**AGD2 Probable aldo-keto reductase 2 in Arabidopsis thaliana**

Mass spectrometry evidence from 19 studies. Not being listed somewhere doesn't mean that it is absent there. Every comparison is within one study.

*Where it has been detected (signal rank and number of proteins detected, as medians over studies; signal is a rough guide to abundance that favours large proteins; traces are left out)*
dry seed: rank 400 of 2800 (1 study)
seed: rank 320 of 1400 (3 studies, 150 to 420)
root: rank 1600 of 5700 (6 studies, 990 to 2600)
seedling: rank 2200 of 6000 (6 studies, 1400 to 3200)

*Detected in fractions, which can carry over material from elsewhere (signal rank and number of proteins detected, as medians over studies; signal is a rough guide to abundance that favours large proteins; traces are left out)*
seed, polysomes: rank 820 of 5300 (1 study)
seed, monosomes: rank 970 of 6300 (1 study)

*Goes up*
G. diazotrophicus PAL5 volatiles (21 days) vs no volatiles, in roots of Arabidopsis thaliana seedlings: 2x (n=3)
imbibed (48 h) vs after-ripened seeds, monosomal fraction, in seeds of Arabidopsis thaliana accession Cvi-0: 1.8x (n=3)
Cvi-0 vs Col-0, imbibed seeds, monosomal fraction, in seeds of Arabidopsis thaliana accession Cvi-0 vs seeds of Arabidopsis thaliana accession Col-0: 8.4x (n=3)
Cvi-0 vs Col-0, imbibed seeds, polysomal fraction, in seeds of Arabidopsis thaliana accession Cvi-0 vs seeds of Arabidopsis thaliana accession Col-0: 4.6x (n=3)
nitrogen starvation vs control with nitrogen, in Arabidopsis thaliana Col-0 plants: 4.1x (n=4)
nitrogen starvation vs control with nitrogen, in atg5 knockout, in Arabidopsis thaliana plants: 2.9x (n=4)
nitrogen starvation vs control with nitrogen, in atg7 knockout, in Arabidopsis thaliana plants: 2.7x (n=4)
nitrogen starvation vs control with nitrogen, in atg8 nine-gene mutant, in Arabidopsis thaliana plants: 2x (n=4)

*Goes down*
48 h vs 26 h after imbibition, in seeds of Arabidopsis thaliana Col-0: 2.1x (n=3)
imbibed (48 h) vs after-ripened seeds, monosomal fraction, in seeds of Arabidopsis thaliana accession Col-0: 2.8x (n=3)
imbibed (48 h) vs freshly harvested seeds, polysomal fraction, in seeds of Arabidopsis thaliana accession Col-0: 3.1x (n=3)
96 h white light vs 0 h (etiolated), in whole seedlings of Arabidopsis thaliana Col-0 grown 3 days in the dark: 1.6x (n=3)
carbon starvation vs control with carbon, in atg5 knockout, in Arabidopsis thaliana plants: 1.7x (n=4)